## Proteus mirabilis arnD – Probable 4-deoxy-4-formamido-L-arabinose-phosphoundecaprenol deformylase ArnD

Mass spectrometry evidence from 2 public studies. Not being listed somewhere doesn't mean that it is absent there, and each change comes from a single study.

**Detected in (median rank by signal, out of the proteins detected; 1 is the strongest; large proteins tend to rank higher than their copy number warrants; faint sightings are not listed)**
cultured cells [rank 820 of 1700 (1 study)]
biofilm (Proteus mirabilis with Enterococcus faecalis) [rank 3200 of 5000 (1 study)]
biofilm (Proteus mirabilis with Escherichia coli) [rank 3400 of 5300 (1 study)]
biofilm (Proteus mirabilis with Escherichia coli with Enterococcus faecalis) [rank 3600 of 5700 (1 study)]